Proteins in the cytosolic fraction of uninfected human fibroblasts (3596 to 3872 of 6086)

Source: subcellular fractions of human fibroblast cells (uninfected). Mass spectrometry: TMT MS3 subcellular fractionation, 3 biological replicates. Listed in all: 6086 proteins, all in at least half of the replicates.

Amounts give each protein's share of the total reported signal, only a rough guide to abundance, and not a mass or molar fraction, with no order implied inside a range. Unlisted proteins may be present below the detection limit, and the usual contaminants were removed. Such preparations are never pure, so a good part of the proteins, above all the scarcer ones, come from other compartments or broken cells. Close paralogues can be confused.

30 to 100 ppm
ATP-binding cassette sub-family C member 4 (ABCC4): usual location: basolateral cell membrane and apical cell membrane; Tyrosine-protein kinase ABL2 (ABL2): usual location: cytoplasm and cytoskeleton; Acyl-CoA dehydrogenase family member 11 (ACAD11): usual location: peroxisome and mitochondrion; Protein argonaute-1 (AGO1): usual location: cytoplasm and p-body; Protein argonaute-4 (AGO4): usual location: cytoplasm and p-body; Agrin (AGRN): usual location: secreted and extracellular space; Ferroptosis suppressor protein 1 (AIFM2): usual location: lipid droplet and cell membrane; LIM domain-containing protein ajuba (AJUBA): usual location: cytoplasm and cytoskeleton; Aldehyde dehydrogenase X, mitochondrial (ALDH1B1): usual location: mitochondrion; Delta-1-pyrroline-5-carboxylate dehydrogenase, mitochondrial (ALDH4A1): usual location: mitochondrion; Methylmalonate-semialdehyde/malonate-semialdehyde dehydrogenase [acylating], mitochondrial (ALDH6A1): usual location: mitochondrion; Ankyrin repeat domain-containing protein 40 (ANKRD40); Amyloid beta precursor protein binding family B member 2 (APBB2): usual location: endoplasmic reticulum and Golgi; Cotranscriptional regulator ARB2A (ARB2A): usual location: nucleus and cytoplasm; AT-rich interactive domain-containing protein 1B (ARID1B): usual location: nucleus; Arylsulfatase B (ARSB): usual location: lysosome and cell surface; Atlastin-2 (ATL2): usual location: endoplasmic reticulum; V-type proton ATPase subunit F (ATP6V1F): usual location: cytoplasmic vesicle and secretory vesicle; Aurora kinase A (AURKA): usual location: cytoplasm and cytoskeleton; BPTF-associated chromatin complex component 1 (BACC1): usual location: nucleus; BAG family molecular chaperone regulator 1 (BAG1): usual location: nucleus and cytoplasm; Branched-chain-amino-acid aminotransferase, mitochondrial (BCAT2): usual location: mitochondrion; Biglycan (BGN): usual location: secreted and extracellular space.
Biogenesis of lysosome-related organelles complex 1 subunit 1 (BLOC1S1): usual location: mitochondrion and cytoplasm; Biogenesis of lysosome-related organelles complex 1 subunit 3 (BLOC1S3): usual location: cytoplasm; BTB/POZ domain-containing protein 2 (BTBD2): usual location: cytoplasm; UPF0690 protein C1orf52 (C1orf52); Calpain-5 (CAPN5); Coiled-coil domain-containing protein 117 (CCDC117): usual location: cytoplasm and cytoskeleton; Coiled-coil domain-containing protein 12 (CCDC12); Coiled-coil domain-containing protein 90B, mitochondrial (CCDC90B): usual location: mitochondrion; Coiled-coil domain-containing protein 92 (CCDC92): usual location: cytoplasm and cytoskeleton; Cyclin-A2 (CCNA2): usual location: nucleus and cytoplasm; Vacuolar fusion protein CCZ1 homolog B (CCZ1B): usual location: lysosome; Cell division cycle-associated protein 3 (CDCA3): usual location: cytoplasm and cytosol; Cyclin-dependent kinase 9 (CDK9): usual location: nucleus and cytoplasm; Threonylcarbamoyladenosine tRNA methylthiotransferase (CDKAL1): usual location: endoplasmic reticulum; Cerebellar degeneration-related protein 2 (CDR2); Cilia- and flagella-associated protein 20 (CFAP20): usual location: nucleus and cytoplasm; Chromatin assembly factor 1 subunit B (CHAF1B): usual location: nucleus and cytoplasm; Chromodomain-helicase-DNA-binding protein 8 (CHD8): usual location: nucleus; Protein capicua homolog (CIC): usual location: nucleus; H(+)/Cl(-) exchange transporter 7 (CLCN7): usual location: lysosome; CCR4-NOT transcription complex subunit 4 (CNOT4): usual location: cytoplasm and nucleus; Coilin (COIL): usual location: nucleus and cajal body; COP9 signalosome complex subunit 7b (COPS7B): usual location: cytoplasm and nucleus.
Cleavage and polyadenylation specificity factor subunit 3 (CPSF3): usual location: nucleus; Carnitine O-palmitoyltransferase 1, liver isoform (CPT1A): usual location: mitochondrion; Carnitine O-acetyltransferase (CRAT): usual location: endoplasmic reticulum and peroxisome; CUE domain-containing protein 1 (CUEDC1); Spliceosome-associated protein CWC15 homolog (CWC15): usual location: nucleus; CWF19-like protein 2 (CWF19L2); Lanosterol 14-alpha demethylase (CYP51A1): usual location: endoplasmic reticulum and microsome membrane; Cytohesin-3 (CYTH3): usual location: cytoplasm and cytosol; Death-associated protein kinase 3 (DAPK3): usual location: nucleus and pml body; DCN1-like protein 5 (DCUN1D5): usual location: nucleus and cytoplasm; DET1- and DDB1-associated protein 1 (DDA1); Triacylglycerol hydrolase DDHD2 (DDHD2): usual location: cytoplasm and cytosol; Dehydrogenase/reductase SDR family member 7 (DHRS7): usual location: endoplasmic reticulum; Dystrophin (DMD): usual location: cell membrane and sarcolemma; 2-(3-amino-3-carboxypropyl)histidine synthase subunit 2 (DPH2); Dipeptidyl peptidase 4 (DPP4): usual location: secreted and cell membrane; tRNA-uridine aminocarboxypropyltransferase 1 (DTWD1): usual location: nucleus; Cytoplasmic dynein 2 intermediate chain 2 (DYNC2I2): usual location: cytoplasm and cytoskeleton; Dynein light chain Tctex-type 1 (DYNLT1): usual location: Golgi and cytoplasm; Delta(3,5)-Delta(2,4)-dienoyl-CoA isomerase, mitochondrial (ECH1): usual location: mitochondrion and peroxisome; Endothelial differentiation-related factor 1 (EDF1): usual location: cytoplasm and nucleus; Erythroid differentiation-related factor 1 (EDRF1): usual location: nucleus; Mitochondrial enolase superfamily member 1 (ENOSF1): usual location: mitochondrion.
General transcription and DNA repair factor IIH helicase/translocase subunit XPB (ERCC3): usual location: nucleus; Endoplasmic reticulum-Golgi intermediate compartment protein 1 (ERGIC1): usual location: endoplasmic reticulum and Golgi; Splicing factor ESS-2 homolog (ESS2): usual location: nucleus; Electron transfer flavoprotein-ubiquinone oxidoreductase, mitochondrial (ETFDH): usual location: mitochondrion; Protein EURL homolog (EURL); Exocyst complex component 6 (EXOC6): usual location: cytoplasm and perinuclear region; Exosome complex component CSL4 (EXOSC1): usual location: nucleus and nucleolus; Exosome complex component MTR3 (EXOSC6): usual location: cytoplasm and nucleus; Exostosin-like 3 (EXTL3): usual location: endoplasmic reticulum and Golgi; Histone-lysine N-methyltransferase EZH2 (EZH2): usual location: nucleus; Fatty acid-binding protein, adipocyte (FABP4): usual location: cytoplasm and nucleus; FAS-associated factor 2 (FAF2): usual location: cytoplasm and lipid droplet; Fas apoptotic inhibitory molecule 1 (FAIM): usual location: cytoplasm; Constitutive coactivator of PPAR-gamma-like protein 2 (FAM120C); Protein FAM177A1 (FAM177A1); Protein FAM83D (FAM83D): usual location: cytoplasm and cytoskeleton; Protein FAM83G (FAM83G): usual location: cytoplasm and cytosol; F-box only protein 7 (FBXO7): usual location: cytoplasm and nucleus; Ferrochelatase, mitochondrial (FECH): usual location: mitochondrion; Acidic fibroblast growth factor intracellular-binding protein (FIBP): usual location: nucleus and endomembrane system; Fragile X messenger ribonucleoprotein 1 (FMR1): usual location: cytoplasm and cytoplasmic ribonucleoprotein granule; Fibronectin type III and SPRY domain-containing protein 1 (FSD1): usual location: cytoplasm and cytoskeleton; Polypeptide N-acetylgalactosaminyltransferase 4 (GALNT4): usual location: Golgi.
Polypeptide N-acetylgalactosaminyltransferase 5 (GALNT5): usual location: Golgi; N-acetylgalactosaminyltransferase 7 (GALNT7): usual location: Golgi; Glutamine amidotransferase-like class 1 domain-containing protein 1 (GATD1): usual location: secreted and early endosome; Ganglioside-induced differentiation-associated protein 2 (GDAP2); Ribosome-releasing factor 2, mitochondrial (GFM2): usual location: mitochondrion; Glycerol kinase (GK): usual location: mitochondrion and nucleus; Alpha-galactosidase A (GLA): usual location: lysosome; mRNA export factor GLE1 (GLE1): usual location: nucleus and cytoplasm; Protein GOLM2 (GOLM2): usual location: membrane; Glycerol-3-phosphate dehydrogenase 1-like protein (GPD1L): usual location: cytoplasm; G protein-regulated inducer of neurite outgrowth 1 (GPRIN1): usual location: cell membrane and cell projection; General transcription factor 3C polypeptide 3 (GTF3C3): usual location: nucleus; General transcription factor 3C polypeptide 6 (GTF3C6): usual location: nucleus; GTP-binding protein 2 (GTPBP2); 2-hydroxyacyl-CoA lyase 1 (HACL1): usual location: peroxisome; Probable helicase with zinc finger domain (HELZ): usual location: nucleus; 3-hydroxyisobutyryl-CoA hydrolase, mitochondrial (HIBCH): usual location: mitochondrion; Heat shock 70 kDa protein 13 (HSPA13): usual location: microsome and endoplasmic reticulum; Protein HTATIP2 (HTATIP2): usual location: cytoplasm; Interferon-related developmental regulator 1 (IFRD1); Intraflagellar transport protein 56 (IFT56): usual location: cell projection and cilium; Interleukin-6 receptor subunit beta (IL6ST): usual location: cell membrane and secreted; Integrator complex subunit 13 (INTS13): usual location: nucleus and cytoplasm.
Interferon regulatory factor 9 (IRF9): usual location: cytoplasm and nucleus; Iron-sulfur cluster assembly 2 homolog, mitochondrial (ISCA2): usual location: mitochondrion; BTB/POZ domain-containing protein KCTD21 (KCTD21); Protein TALPID3 (KIAA0586): usual location: cytoplasm and cytoskeleton; Kinesin-like protein KIF22 (KIF22): usual location: nucleus and cytoplasm; La-related protein 1B (LARP1B); Leucine--tRNA ligase, mitochondrial (LARS2): usual location: mitochondrion; Leucine-rich repeat and calponin homology domain-containing protein 1 (LRCH1): usual location: cytoplasm; Low-density lipoprotein receptor-related protein 1B (LRP1B): usual location: membrane; Leucine-rich repeat-containing protein 41 (LRRC41); U6 snRNA-associated Sm-like protein LSm3 (LSM3): usual location: nucleus; Lysosomal-trafficking regulator (LYST): usual location: cytoplasm; Melanoma-associated antigen D4 (MAGED4); Mitogen-activated protein kinase kinase kinase kinase 3 (MAP4K3); Methylcrotonoyl-CoA carboxylase subunit alpha, mitochondrial (MCCC1): usual location: mitochondrion; Calcium uniporter protein, mitochondrial (MCU): usual location: mitochondrion; Mediator of RNA polymerase II transcription subunit 1 (MED1): usual location: nucleus; Mediator of RNA polymerase II transcription subunit 12 (MED12): usual location: nucleus; Mediator of RNA polymerase II transcription subunit 14 (MED14): usual location: nucleus; Mediator of RNA polymerase II transcription subunit 8 (MED8): usual location: nucleus; MAX gene-associated protein (MGA): usual location: nucleus; Alpha-1,3-mannosyl-glycoprotein 2-beta-N-acetylglucosaminyltransferase (MGAT1): usual location: Golgi and cytoplasm; Melanoma inhibitory activity protein 2 (MIA2): usual location: endoplasmic reticulum.
MICAL-like protein 2 (MICALL2): usual location: cell membrane and cell junction; MAP kinase-interacting serine/threonine-protein kinase 1 (MKNK1): usual location: cytoplasm and nucleus; Mortality factor 4-like protein 2 (MORF4L2): usual location: nucleus; Large ribosomal subunit protein uL11m (MRPL11): usual location: mitochondrion; Large ribosomal subunit protein mL37 (MRPL37): usual location: mitochondrion; Large ribosomal subunit protein uL29m (MRPL47): usual location: mitochondrion; Phosphatidylinositol-3,5-bisphosphate 3-phosphatase MTMR14 (MTMR14): usual location: cytoplasm; Phosphatidylinositol-3,5-bisphosphate 3-phosphatase MTMR3 (MTMR3): usual location: cytoplasm and cytosol; Poly(A) RNA polymerase, mitochondrial (MTPAP): usual location: cytoplasm and mitochondrion; Unconventional myosin-XV (MYO15A): usual location: cell projection and stereocilium; Nuclear receptor coactivator 5 (NCOA5): usual location: nucleus; NADH dehydrogenase [ubiquinone] 1 alpha subcomplex subunit 8 (NDUFA8): usual location: mitochondrion; NADH dehydrogenase [ubiquinone] iron-sulfur protein 2, mitochondrial (NDUFS2): usual location: mitochondrion; NADH dehydrogenase [ubiquinone] iron-sulfur protein 3, mitochondrial (NDUFS3): usual location: mitochondrion; Nuclear factor 1 C-type (NFIC): usual location: nucleus; Cysteine desulfurase (NFS1): usual location: mitochondrion and cytoplasm; Transcriptional repressor NF-X1 (NFX1): usual location: nucleus; NF-X1-type zinc finger protein NFXL1 (NFXL1): usual location: membrane; Nitric oxide-associated protein 1 (NOA1): usual location: mitochondrion; Nucleolar protein 8 (NOL8): usual location: nucleus and nucleolus; NPC intracellular cholesterol transporter 1 (NPC1): usual location: late endosome membrane and lysosome; Nuclear receptor-binding factor 2 (NRBF2): usual location: nucleus and cytoplasm; Nuclear speckle splicing regulatory protein 1 (NSRP1): usual location: nucleus.
5'-nucleotidase domain-containing protein 3 (NT5DC3); Protein numb homolog (NUMB): usual location: cell membrane and endosome membrane; Nucleolar and spindle-associated protein 1 (NUSAP1): usual location: cytoplasm and nucleus; Oxysterol-binding protein-related protein 10 (OSBPL10): usual location: cytoplasm and cytoskeleton; p21-activated protein kinase-interacting protein 1 (PAK1IP1): usual location: nucleus and nucleolus; PAX3- and PAX7-binding protein 1 (PAXBP1): usual location: nucleus; Pre-B-cell leukemia transcription factor-interacting protein 1 (PBXIP1): usual location: cytoplasm and cytoskeleton; mRNA (2'-O-methyladenosine-N(6)-)-methyltransferase (PCIF1): usual location: nucleus; 6-phosphofructo-2-kinase/fructose-2,6-bisphosphatase 3 (PFKFB3); Phagosome assembly factor 1 (PHAF1): usual location: cytoplasm and preautophagosomal structure; PHD finger-like domain-containing protein 5A (PHF5A): usual location: nucleus; Bifunctional polynucleotide phosphatase/kinase (PNKP): usual location: nucleus and chromosome; Protein O-glucosyltransferase 1 (POGLUT1): usual location: endoplasmic reticulum; DNA polymerase beta (POLB): usual location: nucleus and cytoplasm; DNA-directed RNA polymerase III subunit RPC3 (POLR3C): usual location: nucleus; Protein phosphatase 1 regulatory subunit 21 (PPP1R21): usual location: early endosome; Serine/threonine-protein kinase D2 (PRKD2): usual location: cytoplasm and cell membrane; Serine/threonine-protein kinase D3 (PRKD3): usual location: cytoplasm and membrane; Pre-mRNA-processing factor 39 (PRPF39): usual location: nucleus; Protein tyrosine phosphatase type IVA 1 (PTP4A1): usual location: cell membrane and early endosome; Apoptosis-associated speck-like protein containing a CARD (PYCARD): usual location: cytoplasm and inflammasome; Pyrroline-5-carboxylate reductase 2 (PYCR2): usual location: cytoplasm and mitochondrion; Rab11 family-interacting protein 1 (RAB11FIP1): usual location: recycling endosome and cytoplasmic vesicle.
Ras-related protein Rab-23 (RAB23): usual location: cell membrane and cytoplasm; Ras-related protein Rab-4A (RAB4A): usual location: membrane and cytoplasm; Ras-related protein Rab-5A (RAB5A): usual location: cell membrane and early endosome membrane; Retinoic acid-induced protein 1 (RAI1): usual location: cytoplasm and nucleus; Retinoblastoma-binding protein 5 (RBBP5): usual location: nucleus; RNA binding protein fox-1 homolog 2 (RBFOX2): usual location: nucleus and cytoplasm; Rabenosyn-5 (RBSN): usual location: cell membrane and early endosome membrane; RANBP2-like and GRIP domain-containing protein 5/6 (RGPD5): usual location: cytoplasm; Rho-related GTP-binding protein RhoG (RHOG): usual location: cell membrane; Mitochondrial Rho GTPase 2 (RHOT2): usual location: mitochondrion; RAD50-interacting protein 1 (RINT1): usual location: cytoplasm and endoplasmic reticulum; E3 ubiquitin-protein transferase RMND5A (RMND5A): usual location: nucleus and nucleoplasm; mRNA-capping enzyme (RNGTT): usual location: nucleus; RNA polymerase II-associated protein 1 (RPAP1): usual location: nucleus; Large ribosomal subunit protein eL38 (RPL38): usual location: cytoplasm; Ribosomal RNA-processing protein 8 (RRP8): usual location: nucleus and nucleolus; Myotubularin-related protein 13 (SBF2): usual location: cytoplasm and perinuclear region; Sec1 family domain-containing protein 2 (SCFD2); Protein SDA1 homolog (SDAD1): usual location: nucleus and nucleolus; Protein sel-1 homolog 1 (SEL1L): usual location: endoplasmic reticulum; Selenoprotein M (SELENOM): usual location: cytoplasm and perinuclear region; Splicing factor 3B subunit 4 (SF3B4): usual location: nucleus; Sideroflexin-3 (SFXN3): usual location: mitochondrion.
SH3-containing GRB2-like protein 3-interacting protein 1 (SGIP1): usual location: membrane and clathrin-coated pit; Shiftless antiviral inhibitor of ribosomal frameshifting protein (SHFL): usual location: cytoplasm and nucleus; Histone RNA hairpin-binding protein (SLBP): usual location: cytoplasm and nucleus; Monocarboxylate transporter 4 (SLC16A3): usual location: cell membrane and basolateral cell membrane; Solute carrier family 38 member 10 (SLC38A10): usual location: membrane; Probable RNA polymerase II nuclear localization protein SLC7A6OS (SLC7A6OS): usual location: cytoplasm and nucleus; Sodium/hydrogen exchanger 1 (SLC9A1): usual location: cell membrane and basolateral cell membrane; Sphingomyelin phosphodiesterase 4 (SMPD4): usual location: endoplasmic reticulum and Golgi; Sperm-associated antigen 7 (SPAG7): usual location: nucleus; Spastin (SPAST): usual location: membrane and endoplasmic reticulum; Spindlin-1 (SPIN1): usual location: nucleus and nucleolus; Serine/arginine-rich splicing factor 3 (SRSF3): usual location: nucleus and cytoplasm; Serine/arginine-rich splicing factor 6 (SRSF6): usual location: nucleus; Serine/arginine-rich splicing factor 7 (SRSF7): usual location: nucleus and cytoplasm; Translocon-associated protein subunit alpha (SSR1): usual location: endoplasmic reticulum; StAR-related lipid transfer protein 7, mitochondrial (STARD7): usual location: mitochondrion; STING ER exit protein (STEEP1): usual location: cytoplasm and endoplasmic reticulum; Stromal interaction molecule 1 (STIM1): usual location: cell membrane and endoplasmic reticulum; Serine/threonine-protein kinase 17A (STK17A): usual location: nucleus; SURP and G-patch domain-containing protein 1 (SUGP1): usual location: nucleus; Transcriptional adapter 3 (TADA3): usual location: nucleus; Transcription initiation factor TFIID subunit 2 (TAF2): usual location: nucleus; Antigen peptide transporter 2 (TAP2): usual location: endoplasmic reticulum.
TBC1 domain family member 24 (TBC1D24): usual location: cell membrane and cytoplasm; TRPM8 channel-associated factor 2 (TCAF2): usual location: cell membrane; Transcription factor 20 (TCF20): usual location: nucleus; Tudor domain-containing protein 3 (TDRD3): usual location: cytoplasm and nucleus; Testis-expressed protein 10 (TEX10): usual location: nucleus and nucleoplasm; Tissue factor pathway inhibitor (TFPI): usual location: secreted and microsome membrane; Transforming growth factor beta-1 proprotein (TGFB1): usual location: secreted and extracellular space; Thrombospondin type-1 domain-containing protein 4 (THSD4): usual location: secreted and extracellular space; Protein timeless homolog (TIMELESS): usual location: nucleus and chromosome; Metalloproteinase inhibitor 2 (TIMP2): usual location: secreted; Transducin-like enhancer protein 3 (TLE3): usual location: nucleus; Activated CDC42 kinase 1 (TNK2): usual location: cell membrane and nucleus; TOX high mobility group box family member 4 (TOX4): usual location: nucleus and chromosome; Tumor necrosis factor receptor type 1-associated DEATH domain protein (TRADD): usual location: nucleus and cytoplasm; TRAF3-interacting protein 1 (TRAF3IP1): usual location: cytoplasm and cytoskeleton; TNF receptor-associated factor 5 (TRAF5): usual location: cytoplasm and cytosol; Trafficking protein particle complex subunit 13 (TRAPPC13); tRNA dimethylallyltransferase (TRIT1): usual location: mitochondrion and cytoplasm; TSC22 domain family protein 1 (TSC22D1): usual location: cytoplasm and nucleus; Testis-specific Y-encoded-like protein 5 (TSPYL5); 18S rRNA aminocarboxypropyltransferase (TSR3): usual location: cytoplasm; Thiosulfate sulfurtransferase (TST): usual location: mitochondrion; Gamma-tubulin complex component 5 (TUBGCP5): usual location: cytoplasm and cytoskeleton.
Speckle targeted PIP5K1A-regulated poly(A) polymerase (TUT1): usual location: nucleus and nucleolus; Ubiquitin-conjugating enzyme E2 A (UBE2A): usual location: late endosome and lysosome; Ubiquitin-conjugating enzyme E2 D1 (UBE2D1): usual location: cytoplasm; RING finger protein unkempt homolog (UNK): usual location: cytoplasm; Putative cytochrome b-c1 complex subunit Rieske-like protein 1 (UQCRFS1P1): usual location: membrane; Ubiquitin carboxyl-terminal hydrolase 1 (USP1): usual location: nucleus; Ubiquitin carboxyl-terminal hydrolase 40 (USP40); Protein virilizer homolog (VIRMA): usual location: nucleus and nucleoplasm; Vacuolar protein sorting-associated protein 28 homolog (VPS28): usual location: cell membrane and late endosome membrane; Vacuolar protein sorting-associated protein 52 homolog (VPS52): usual location: Golgi and endosome membrane; WD repeat and FYVE domain-containing protein 3 (WDFY3): usual location: nucleus and cytoplasm; WD repeat-containing protein 13 (WDR13): usual location: nucleus; WD repeat-containing protein 19 (WDR19): usual location: cell projection and cilium; WD repeat-containing protein 5 (WDR5): usual location: nucleus; WAS/WASL-interacting protein family member 2 (WIPF2): usual location: cytoplasm and cytoskeleton; WD repeat domain phosphoinositide-interacting protein 1 (WIPI1): usual location: Golgi and endosome; NEDD4-like E3 ubiquitin-protein ligase WWP1 (WWP1): usual location: cytoplasm and cell membrane; DNA repair protein complementing XP-C cells (XPC): usual location: nucleus and chromosome; Splicing factor YJU2 (YJU2): usual location: nucleus; Protein yippee-like 5 (YPEL5): usual location: nucleus and cytoplasm; Zinc finger homeobox protein 3 (ZFHX3): usual location: nucleus and cytoplasm; Zinc finger MYM-type protein 3 (ZMYM3): usual location: nucleus; Zinc finger protein 148 (ZNF148): usual location: nucleus.
Zinc finger protein 277 (ZNF277): usual location: nucleus.